Rattus norvegicus Troponin I, fast skeletal muscle (Tnni2) [P27768]

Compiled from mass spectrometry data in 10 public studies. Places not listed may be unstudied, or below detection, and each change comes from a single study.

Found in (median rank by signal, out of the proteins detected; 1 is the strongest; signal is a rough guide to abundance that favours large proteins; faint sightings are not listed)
• muscle — #20 of 1400 (1 study)
• skeletal muscle — #34 of 2600 (2 studies, 24 to 45)
• gastrocnemius muscle — #23 of 400 (1 study)
• plantaris muscle — #48 of 1100 (1 study)
• tibialis anterior muscle — #46 of 640 (1 study)
• cochlea — #590 of 2000 (1 study)
• bone marrow mesenchymal stromal cells — #3200 of 7300 (1 study)

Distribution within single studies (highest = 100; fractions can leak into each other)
• skeletal muscle 100, liver 1, lung 1
• skeletal muscle 100

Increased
• 1 day of differentiation vs undifferentiated myoblasts — membrane-enriched fraction of rat L6 myoblast cell line differentiated into myotubes — 3x (n=3)
• 3 days of differentiation vs undifferentiated myoblasts — membrane-enriched fraction of rat L6 myoblast cell line differentiated into myotubes — 4x (n=3)
• 7-day myotubes vs undifferentiated myoblasts — membrane-enriched fraction of rat L6 myoblast cell line differentiated into myotubes — 3.4x (n=3)

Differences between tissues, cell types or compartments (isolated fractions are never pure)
• defect callus with scaffold vs contralateral bone, diabetic rats, 21 days — femoral bone tissue of rats — 3x higher (n=4)
• skeletal muscle vs heart — Rattus norvegicus — 48x higher (n=8, technical repeats)
• leg muscle vs kidney — Rattus norvegicus — quantified only in leg muscle (n=4)